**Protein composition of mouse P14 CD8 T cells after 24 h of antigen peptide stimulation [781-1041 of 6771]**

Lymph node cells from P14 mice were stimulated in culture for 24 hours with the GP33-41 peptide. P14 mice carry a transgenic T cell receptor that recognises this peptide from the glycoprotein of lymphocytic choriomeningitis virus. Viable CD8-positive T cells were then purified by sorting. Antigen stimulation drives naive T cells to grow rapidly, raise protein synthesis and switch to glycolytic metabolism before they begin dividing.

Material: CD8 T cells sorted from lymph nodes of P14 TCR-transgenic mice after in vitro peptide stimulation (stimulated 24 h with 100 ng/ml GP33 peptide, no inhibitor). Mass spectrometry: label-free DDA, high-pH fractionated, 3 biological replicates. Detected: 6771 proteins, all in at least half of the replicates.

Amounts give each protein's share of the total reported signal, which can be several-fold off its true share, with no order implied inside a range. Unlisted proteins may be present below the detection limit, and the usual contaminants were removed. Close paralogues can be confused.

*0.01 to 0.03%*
Abracl; Acadvl; Actg1; Actr1a; Adk; Ahctf1; Aifm1; Aimp2; Ak2; Akt1; Ankrd17; Ankrd44; Anp32e; Aqr; Arcn1; Arhgap1; Ass1; Atad2; Atad3a; Atl3; Atp5pb; Atp5po; Atxn10; Bax.
Bcap31; Bdh1; Birc6; Bms1; Brix1; Bzw2; Casp3; Cbr1; Cbx5; Ccar1; Ccar2; Cdk1; Cdk6; Cebpz; Cherp; Clip1; Cope; Cops2; Cops4; Coro1c; Cox4i1; Cox5a; Cpsf6; Crip1.
Csk; Csrp1; Cycs; Cyfip2; Dazap1; Ddx23; Ddx24; Ddx47; Ddx56; Diaph1; Dlat; Dnajc2; Dnajc8; Dnttip2; Dock11; Dock8; Edc4; Edf1; Eif1a; Eif3f; Eif4e; Elac2; Erp44; Esd.
Etfb; Ewsr1; FAM120A; Fbll1; Fmnl1; Fnbp1; Ftl1; G3bp2; G6pdx; Gfm1; Gfpt1; Glod4; Glyr1; Gnb1; Gnl2; Gramd1b; Grap2; Grb2; Gtf2i; H2-Q7; Hat1; Hells; Hnrnpul1; Hook2.
Hsd17b12; Huwe1; Ide; Ik; Il16; Ilf2; Impa1; Irag2; Isyna1; Itgal; Itgb1; Itpa; Kif5b; Kpna4; Lag3; Letm1; Lnpep; Lsm2; Luc7l2; Mak16; Map2k1; Mcmbp; Mecp2; Metap2.
Mogs; Mri1; Mtco2; Myg1; Naa50; Ncbp1; Ndufs1; Ndufv1; Nle1; Nomo1; Nop16; Npepps; Nsf; Nudt5; Nup214; Nxf1; Osbpl8; Otub1; Oxct1; P4ha1; Pabpn1; Pdhb; Pes1; Pgm1.
Pgm2; Pip4k2b; Pitpna; Plaa; Plrg1; Pnn; Pnp; Pola1; Pold2; Poldip3; Polr1a; Ppm1g; Ppp1r12a; Ppp2r2a; Prdx2; Prdx4; Prdx5; Prpf6; Psma2; Psmb2; Psmb7; Psmb8; Psmd4; Psmd6.
Psmd7; Pspc1; Pum3; Pus7; Pwp1; Pycard; Pycr2; Qdpr; Rab14; Rac1/Rac3; Rap1gds1; Rbm14; Rbm17; Rbm25; Rbm28; Rdx; Rif1; Rnmt; Rpf2; Rpl37a; Rpl38; Rps15; Rps29; Rps6ka3.
Rrbp1; Rrp9; Rrs1; Safb2; Satb1; Sdad1; Sec23b; Sf3a2; Sf3b4; Skp1; Slc25a12; Slc25a4; Smarca4; Smarcc2; Sms; Snrnp70; Snrpb2; Snu13; Snx2; Sp110; Spcs2; Spr; Srpk1; Srsf2.
Stat4; Stat5a; Sucla2; Suclg2; Sympk; Tagln2; Tap1; Tapbp; Tcea1; Tcerg1; Tes; Themis; Thop1; Thumpd1; Tomm34; Tomm40; Tomm70; Trip12; Tsn; Tsr1; Ttll12; Tuba4a; Twf2; Txnrd1.
Ubr4; Uchl3/Uchl4; Urb1; Usp15; Usp39; Usp7; Utp15; Utp18; Utp6; Utrn; Vapa; Vasp; Vav1; Vps35; Vrk1; Wdr36; Wdr43; Wdr46; Wdr75; Xrcc6; Zc3hav1.